## CUX1 (Protein CASP), Gallus gallus [F1NGM7]

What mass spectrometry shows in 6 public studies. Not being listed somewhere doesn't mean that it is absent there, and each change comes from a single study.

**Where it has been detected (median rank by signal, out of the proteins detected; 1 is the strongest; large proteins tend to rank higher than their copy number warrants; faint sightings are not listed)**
• embryonic fibroblasts — no. 1200 of 2300 (1 study)
• DT40 cells — no. 2800 of 6100 (1 study)
• bursa of Fabricius (Gallus gallus with Reticuloendotheliosis virus) — no. 3100 of 5600 (1 study)
• liver — no. 3400 of 5300 (1 study)

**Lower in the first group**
• chondrogenic micromass cultures from chicken embryonic limb bud chondroprogenitor cells; day 6 vs day 1 of chondrogenic culture: 1.5-fold (n=3)

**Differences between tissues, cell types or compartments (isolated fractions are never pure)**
• Gallus gallus embryo cells; migrasomes (collagen) vs cell body: 1.4-fold lower (n=3)
• Gallus gallus embryo cells; migrasomes (trypsin) vs cell body: 1.5-fold lower (n=2)